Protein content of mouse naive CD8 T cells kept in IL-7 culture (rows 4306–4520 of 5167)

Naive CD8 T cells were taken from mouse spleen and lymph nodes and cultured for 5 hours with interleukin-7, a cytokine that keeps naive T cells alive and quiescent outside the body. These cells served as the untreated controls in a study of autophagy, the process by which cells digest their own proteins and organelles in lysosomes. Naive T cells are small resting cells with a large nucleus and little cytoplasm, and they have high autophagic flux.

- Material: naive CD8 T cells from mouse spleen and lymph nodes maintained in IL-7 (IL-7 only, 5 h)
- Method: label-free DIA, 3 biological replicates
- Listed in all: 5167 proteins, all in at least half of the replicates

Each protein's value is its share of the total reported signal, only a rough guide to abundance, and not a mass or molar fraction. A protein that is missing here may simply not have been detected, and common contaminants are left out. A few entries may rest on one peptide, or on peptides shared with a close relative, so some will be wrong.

Pcbp3 (Poly(rC)-binding protein 3): 1.5 ppm; Exoc6 (Exocyst complex component 6): 1.5 ppm, detected in 2 of 3; Ano10 (Anoctamin-10): 1.5 ppm; Bicd2 (Protein bicaudal D homolog 2): 1.4 ppm, detected in 2 of 3; Cux1 (Protein CASP): 1.4 ppm; Nudt14 (Uridine diphosphate glucose pyrophosphatase NUDT14): 1.4 ppm, detected in 2 of 3; Rnf25 (E3 ubiquitin-protein ligase RNF25): 1.4 ppm, detected in 2 of 3; Mrpl18 (Large ribosomal subunit protein uL18m): 1.4 ppm, detected in 2 of 3; Yeats2 (YEATS domain-containing protein 2): 1.4 ppm; Kif16b (Kinesin-like protein KIF16B): 1.4 ppm; Gstcd (Glutathione S-transferase C-terminal domain-containing protein): 1.4 ppm; Relb (Transcription factor RelB): 1.4 ppm, detected in 2 of 3; Cyb5r1 (NADH-cytochrome b5 reductase 1): 1.4 ppm, detected in 2 of 3; Cep170 (Centrosomal protein of 170 kDa): 1.4 ppm; Map2k4 (Dual specificity mitogen-activated protein kinase kinase 4): 1.4 ppm; Osbpl7 (Oxysterol-binding protein): 1.4 ppm; Sdhc (Succinate dehydrogenase cytochrome b560 subunit, mitochondrial): 1.4 ppm, detected in 2 of 3; Bag4 (BAG family molecular chaperone regulator 4): 1.4 ppm, detected in 2 of 3; Mkrn2 (E3 ubiquitin-protein ligase makorin-2): 1.4 ppm, detected in 2 of 3; Eya3 (Protein phosphatase EYA3): 1.4 ppm; Zbtb2 (Zinc finger and BTB domain-containing 2): 1.4 ppm, detected in 2 of 3; Hemk2 (Methyltransferase HEMK2): 1.4 ppm, detected in 2 of 3; Bcas3 (BCAS3 microtubule associated cell migration factor): 1.4 ppm, detected in 2 of 3; Stam (Signal transducing adapter molecule 1): 1.4 ppm, detected in 2 of 3; Myo1e (Unconventional myosin-Ie): 1.4 ppm, detected in 2 of 3; Golph3l (Golgi phosphoprotein 3-like): 1.4 ppm; Ttc4 (Tetratricopeptide repeat protein 4): 1.4 ppm, detected in 2 of 3; Dnajc19 (Mitochondrial import inner membrane translocase subunit TIM14): 1.4 ppm, detected in 2 of 3; Brat1 (Integrator complex assembly factor BRAT1): 1.4 ppm; Cpm (Carboxypeptidase M): 1.4 ppm, detected in 2 of 3.
Fuca1 (Tissue alpha-L-fucosidase): 1.4 ppm, detected in 2 of 3; Ogg1 (N-glycosylase/DNA lyase): 1.4 ppm, detected in 2 of 3; Agfg2 (Arf-GAP domain and FG repeat-containing protein 2): 1.4 ppm, detected in 2 of 3; Arsb (Arylsulfatase B): 1.4 ppm, detected in 2 of 3; Mrm1 (rRNA methyltransferase 1, mitochondrial): 1.4 ppm, detected in 2 of 3; Rnf2 (E3 ubiquitin-protein ligase RING2): 1.4 ppm, detected in 2 of 3; Vps53 (Vacuolar protein sorting-associated protein 53 homolog): 1.4 ppm; Pik3c2a (Phosphatidylinositol 4-phosphate 3-kinase C2 domain-containing subunit alpha): 1.4 ppm; Stn1 (CST complex subunit STN1): 1.4 ppm, detected in 2 of 3; Atg4b (Cysteine protease ATG4B): 1.4 ppm, detected in 2 of 3; Uck2 (Uridine-cytidine kinase 2): 1.4 ppm; Kptn (KICSTOR complex protein kaptin): 1.4 ppm; Cox17 (Cytochrome c oxidase copper chaperone): 1.4 ppm, detected in 2 of 3; Ptpra (Receptor-type tyrosine-protein phosphatase alpha): 1.3 ppm, detected in 2 of 3; Nudt2 (Bis(5'-nucleosyl)-tetraphosphatase [asymmetrical]): 1.3 ppm, detected in 2 of 3; Ankzf1 (tRNA endonuclease ANKZF1): 1.3 ppm; Clpb (Mitochondrial disaggregase): 1.3 ppm, detected in 2 of 3; Arfrp1 (ADP-ribosylation factor-related protein 1): 1.3 ppm; Mtg1 (Mitochondrial ribosome-associated GTPase 1): 1.3 ppm, detected in 2 of 3; Ubr7 (Putative E3 ubiquitin-protein ligase UBR7): 1.3 ppm; Bpifa2 (BPI fold-containing family A member 2): 1.3 ppm, detected in 2 of 3; Mrps33 (Small ribosomal subunit protein mS33): 1.3 ppm, detected in 2 of 3; Rabgef1 (Rab5 GDP/GTP exchange factor): 1.3 ppm; Aurkaip1 (Small ribosomal subunit protein mS38): 1.3 ppm, detected in 2 of 3; Siae (Sialate O-acetylesterase): 1.3 ppm, detected in 2 of 3; Gosr1 (Golgi SNAP receptor complex member 1): 1.3 ppm, detected in 2 of 3; Isca2 (Iron-sulfur cluster assembly 2 homolog, mitochondrial): 1.3 ppm; Tmem126a (Transmembrane protein 126A): 1.3 ppm, detected in 2 of 3; Hmgcs1 (Hydroxymethylglutaryl-CoA synthase, cytoplasmic): 1.3 ppm; Rsl24d1 (Probable ribosome biogenesis protein RLP24): 1.3 ppm, detected in 2 of 3.
Eapp (E2F-associated phosphoprotein): 1.3 ppm, detected in 2 of 3; Cyb561d2 (Transmembrane reductase CYB561D2): 1.3 ppm, detected in 2 of 3; Rab28 (Ras-related protein Rab-28): 1.3 ppm, detected in 2 of 3; Smad1 (Mothers against decapentaplegic homolog 1): 1.3 ppm, detected in 2 of 3; Raf1 (RAF proto-oncogene serine/threonine-protein kinase): 1.3 ppm; Numb (Protein numb homolog): 1.3 ppm, detected in 2 of 3; Secisbp2 (Selenocysteine insertion sequence-binding protein 2): 1.3 ppm; Fcrla (Fc receptor-like A): 1.3 ppm, detected in 2 of 3; Pcbd2 (Pterin-4-alpha-carbinolamine dehydratase 2): 1.3 ppm, detected in 2 of 3; Rdh13 (Retinol dehydrogenase 13): 1.3 ppm; Rbm15b (Putative RNA-binding protein 15B): 1.3 ppm; Nln (Neurolysin, mitochondrial): 1.3 ppm, detected in 2 of 3; Xaf1 (XIAP-associated factor 1): 1.3 ppm; Riok2 (Serine/threonine-protein kinase RIO2): 1.3 ppm; Dyrk1a (Dual specificity tyrosine-phosphorylation-regulated kinase 1A): 1.3 ppm, detected in 2 of 3; Marcks (Myristoylated alanine-rich C-kinase substrate): 1.3 ppm, detected in 2 of 3; Cnot8 (CCR4-NOT transcription complex subunit 8): 1.3 ppm; Tmlhe (Trimethyllysine dioxygenase, mitochondrial): 1.3 ppm, detected in 2 of 3; Mrpl53 (Large ribosomal subunit protein mL53): 1.3 ppm; Lin54 (Protein lin-54 homolog): 1.3 ppm; Atp6ap1 (V-type proton ATPase subunit S1): 1.3 ppm, detected in 2 of 3; Kdm5b (Lysine-specific demethylase 5B): 1.3 ppm; Pptc7 (Protein phosphatase PTC7 homolog): 1.3 ppm, detected in 2 of 3; Mtmr1 (Phosphatidylinositol-3-phosphate phosphatase MTMR1): 1.3 ppm; Armc1 (Armadillo repeat-containing protein 1): 1.3 ppm, detected in 2 of 3; Inpp5k (Inositol polyphosphate 5-phosphatase K): 1.3 ppm; Hs1bp3 (HCLS1-binding protein 3): 1.3 ppm, detected in 2 of 3; Chmp6 (Charged multivesicular body protein 6): 1.3 ppm; Lrrc40 (Leucine-rich repeat-containing protein 40): 1.3 ppm, detected in 2 of 3; Bloc1s2 (Biogenesis of lysosome-related organelles complex 1 subunit 2): 1.3 ppm, detected in 2 of 3.
Mrpl13 (Large ribosomal subunit protein uL13m): 1.3 ppm, detected in 2 of 3; Med8 (Mediator of RNA polymerase II transcription subunit 8): 1.2 ppm, detected in 2 of 3; Snx15 (Sorting nexin-15): 1.2 ppm, detected in 2 of 3; Slc33a1 (Acetyl-coenzyme A transporter 1): 1.2 ppm; Znf281 (Zinc finger protein 281): 1.2 ppm, detected in 2 of 3; Rybp (RING1 and YY1-binding protein): 1.2 ppm; Znf280d (Zinc finger protein 280D): 1.2 ppm; Nsrp1 (Nuclear speckle splicing regulatory protein 1): 1.2 ppm, detected in 2 of 3; Mapkapk3 (MAP kinase-activated protein kinase 3): 1.2 ppm, detected in 2 of 3; Wdr81 (WD repeat-containing protein 81): 1.2 ppm, detected in 2 of 3; Elp4 (Elongator complex protein 4): 1.2 ppm; Stard7 (StAR-related lipid transfer protein 7, mitochondrial): 1.2 ppm, detected in 2 of 3; Rab3gap1 (Rab3 GTPase-activating protein catalytic subunit): 1.2 ppm; Tmem201 (Transmembrane protein 201): 1.2 ppm; Ttc39b (Tetratricopeptide repeat protein 39B): 1.2 ppm, detected in 2 of 3; Pan3 (PAN2-PAN3 deadenylation complex subunit Pan3): 1.2 ppm; Dcun1d5 (DCN1-like protein 5): 1.2 ppm, detected in 2 of 3; Pja1 (E3 ubiquitin-protein ligase Praja-1): 1.2 ppm; Agpat5 (1-acyl-sn-glycerol-3-phosphate acyltransferase epsilon): 1.2 ppm; Polr3c (DNA-directed RNA polymerase III subunit RPC3): 1.2 ppm; Itgb1bp1 (Integrin beta-1-binding protein 1): 1.2 ppm; Spg21 (Maspardin): 1.2 ppm, detected in 2 of 3; Smim12 (Small integral membrane protein 12): 1.2 ppm; Hmg20a (High mobility group protein 20A): 1.2 ppm; Rap2c (Ras-related protein Rap-2c): 1.2 ppm, detected in 2 of 3; Commd7 (COMM domain-containing protein 7): 1.2 ppm, detected in 2 of 3; Tmem115 (Transmembrane protein 115): 1.2 ppm, detected in 2 of 3; Dpm3 (Dolichol-phosphate mannosyltransferase subunit 3): 1.2 ppm; Q8WUR0 (Protein C19orf12 homolog): 1.2 ppm, detected in 2 of 3; Lrpap1 (Alpha-2-macroglobulin receptor-associated protein): 1.2 ppm, detected in 2 of 3.
Cars2 (Probable cysteine--tRNA ligase, mitochondrial): 1.2 ppm, detected in 2 of 3; Gprin3 (G protein-regulated inducer of neurite outgrowth 3): 1.2 ppm, detected in 2 of 3; Ndufaf4 (NADH dehydrogenase [ubiquinone] 1 alpha subcomplex assembly factor 4): 1.2 ppm, detected in 2 of 3; Dnajc17 (DnaJ homolog subfamily C member 17): 1.2 ppm; Ssh2 (Protein phosphatase Slingshot homolog 2): 1.2 ppm; Glmp (Glycosylated lysosomal membrane protein): 1.2 ppm, detected in 2 of 3; Nagk (N-acetyl-D-glucosamine kinase): 1.2 ppm, detected in 2 of 3; Mcrs1 (Microspherule protein 1): 1.2 ppm; Dgcr8 (Microprocessor complex subunit DGCR8): 1.2 ppm, detected in 2 of 3; Taf12 (Transcription initiation factor TFIID subunit 12): 1.2 ppm; Scyl2 (SCY1-like protein 2): 1.2 ppm; Pi4kb (Phosphatidylinositol 4-kinase beta): 1.2 ppm; Gtf3c2 (General transcription factor 3C polypeptide 2): 1.2 ppm, detected in 2 of 3; Nktr (NK-tumor recognition protein): 1.2 ppm; Pigo (GPI ethanolamine phosphate transferase 3, catalytic subunit): 1.2 ppm, detected in 2 of 3; Baiap2l1 (BAR/IMD domain-containing adapter protein 2-like 1): 1.2 ppm, detected in 2 of 3; Sco1 (Protein SCO1 homolog, mitochondrial): 1.1 ppm, detected in 2 of 3; Taf1 (Transcription initiation factor TFIID subunit 1): 1.1 ppm; Cog2 (Conserved oligomeric Golgi complex subunit 2): 1.1 ppm; Git1 (ARF GTPase-activating protein GIT1): 1.1 ppm, detected in 2 of 3; Slc39a11 (Zinc transporter ZIP11): 1.1 ppm; Scyl1 (N-terminal kinase-like protein): 1.1 ppm, detected in 2 of 3; Selenoi (Ethanolaminephosphotransferase 1): 1.1 ppm, detected in 2 of 3; Dpp8 (Dipeptidyl peptidase 8): 1.1 ppm, detected in 2 of 3; Ddx19b (DEAD (Asp-Glu-Ala-Asp) box polypeptide 19b): 1.1 ppm, detected in 2 of 3; Usp38 (Ubiquitin carboxyl-terminal hydrolase 38): 1.1 ppm, detected in 2 of 3; Xpnpep3 (Xaa-Pro aminopeptidase 3): 1.1 ppm, detected in 2 of 3; Gimap3 (GTPase IMAP family member 3): 1.1 ppm, detected in 2 of 3; Foxo3 (Forkhead box protein O3): 1.1 ppm, detected in 2 of 3; L3mbtl3 (Lethal(3)malignant brain tumor-like protein 3): 1.1 ppm, detected in 2 of 3.
Lrrc8a (Volume-regulated anion channel subunit LRRC8A): 1.1 ppm; Msto1 (Protein misato homolog 1): 1.1 ppm, detected in 2 of 3; Snx19 (Sorting nexin-19): 1.1 ppm; Mpg (DNA-3-methyladenine glycosylase): 1.1 ppm; Cacul1 (CDK2-associated and cullin domain-containing protein 1): 1.1 ppm; Gba2 (Non-lysosomal glucosylceramidase): 1.1 ppm, detected in 2 of 3; Calcoco1 (Calcium-binding and coiled-coil domain-containing protein 1): 1.1 ppm; Clasrp (CLK4-associating serine/arginine rich protein): 1.1 ppm, detected in 2 of 3; Tbce (Tubulin-specific chaperone E): 1.1 ppm, detected in 2 of 3; Ythdc2 (3'-5' RNA helicase YTHDC2): 1.1 ppm, detected in 2 of 3; Ciao2a (Cytosolic iron-sulfur assembly component 2A): 1.1 ppm; Gtf2h1 (General transcription factor IIH subunit 1): 1.1 ppm; Cd72 (B-cell differentiation antigen CD72): 1.1 ppm; Vrk2 (Serine/threonine-protein kinase VRK2): 1.1 ppm, detected in 2 of 3; Trub1 (Pseudouridylate synthase TRUB1): 1.1 ppm, detected in 2 of 3; Yju2 (Splicing factor YJU2): 1.1 ppm, detected in 2 of 3; C2cd3 (C2 domain-containing protein 3): 1.1 ppm, detected in 2 of 3; Rrad (GTP-binding protein RAD): 1.1 ppm, detected in 2 of 3; Prune1 (Exopolyphosphatase PRUNE1): 1.1 ppm, detected in 2 of 3; Cetn3 (Centrin-3): 1.1 ppm; Chn1 (N-chimaerin): 1.1 ppm, detected in 2 of 3; Ing3 (Inhibitor of growth protein 3): 1.1 ppm, detected in 2 of 3; Zyg11b (Protein zyg-11 homolog B): 1.1 ppm, detected in 2 of 3; Tmc6 (Transmembrane channel-like protein 6): 1.1 ppm, detected in 2 of 3; Fam120c (Constitutive coactivator of PPAR-gamma-like protein 2): 1.1 ppm, detected in 2 of 3; Heca (Hdc homolog, cell cycle regulator): 1.1 ppm, detected in 2 of 3; Derl2 (Derlin-2): 1.1 ppm, detected in 2 of 3; Msantd2 (Myb/SANT-like DNA-binding domain-containing protein 2): 1.1 ppm; Tgs1 (Trimethylguanosine synthase): 1.1 ppm, detected in 2 of 3; Krt7 (Keratin, type II cytoskeletal 7): 1.1 ppm, detected in 2 of 3.
Fahd2a (Oxaloacetate tautomerase Fahd2a, mitochondrial): 1.1 ppm, detected in 2 of 3; Zfp36l2 (mRNA decay activator protein ZFP36L2): 1.1 ppm; Znhit6 (Box C/D snoRNA protein 1): 1.1 ppm; Ttyh3 (Protein tweety homolog 3): 1.1 ppm, detected in 2 of 3; Akap11 (A kinase (PRKA) anchor protein 11): 1.1 ppm, detected in 2 of 3; Bloc1s5 (Biogenesis of lysosome-related organelles complex 1 subunit 5): 1.1 ppm, detected in 2 of 3; Rmnd5a (E3 ubiquitin-protein ligase RMND5A): 1.1 ppm; Focad (Focadhesin): 1.1 ppm; Ttc5 (Tetratricopeptide repeat protein 5): 1.1 ppm, detected in 2 of 3; Tbc1d22b (TBC1 domain family, member 22B): 1.1 ppm, detected in 2 of 3; Mrpl3 (Large ribosomal subunit protein uL3m): 1.1 ppm, detected in 2 of 3; Cdk19 (Cyclin-dependent kinase 19): 1.1 ppm, detected in 2 of 3; Med30 (Mediator of RNA polymerase II transcription subunit 30): 1 ppm, detected in 2 of 3; Thap12 (52 kDa repressor of the inhibitor of the protein kinase): 1 ppm, detected in 2 of 3; Zcchc9 (Zinc finger CCHC domain-containing protein 9): 1 ppm; Foxred1 (FAD-dependent oxidoreductase domain-containing protein 1): 1 ppm, detected in 2 of 3; Cep43 (Centrosomal protein 43): 1 ppm, detected in 2 of 3; Dph5 (Diphthine methyl ester synthase): 1 ppm, detected in 2 of 3; Sqor (Sulfide:quinone oxidoreductase, mitochondrial): 1 ppm, detected in 2 of 3; Gga3 (ADP-ribosylation factor-binding protein GGA3): 1 ppm; Supt7l (STAGA complex 65 subunit gamma): 1 ppm, detected in 2 of 3; Fiz1 (Flt3-interacting zinc finger protein 1): 1 ppm, detected in 2 of 3; Q5XFZ0 (UPF0711 protein C18orf21 homolog): 1 ppm, detected in 2 of 3; Washc3 (WASH complex subunit 3): 1 ppm, detected in 2 of 3; Trmu (Mitochondrial tRNA-specific 2-thiouridylase 1): 1 ppm; Sppl2a (Signal peptide peptidase-like 2A): 1 ppm; Yipf4 (Protein YIPF4): 1 ppm; Syngr2 (Synaptogyrin-2): 1 ppm, detected in 2 of 3; Cdc37l1 (Hsp90 co-chaperone Cdc37-like 1): 1 ppm, detected in 2 of 3; Ifit3 (Interferon-induced protein with tetratricopeptide repeats 3): 1 ppm.
Trim30a (Tripartite motif-containing protein 30A): 1 ppm, detected in 2 of 3; Hdac6 (Protein deacetylase HDAC6): 1 ppm, detected in 2 of 3; Fhip2a (FHF complex subunit HOOK interacting protein 2A): 1 ppm, detected in 2 of 3; Brap (BRCA1-associated protein): 1 ppm, detected in 2 of 3; Pdk2 ([Pyruvate dehydrogenase (acetyl-transferring)] kinase isozyme 2, mitochondrial): 1 ppm, detected in 2 of 3.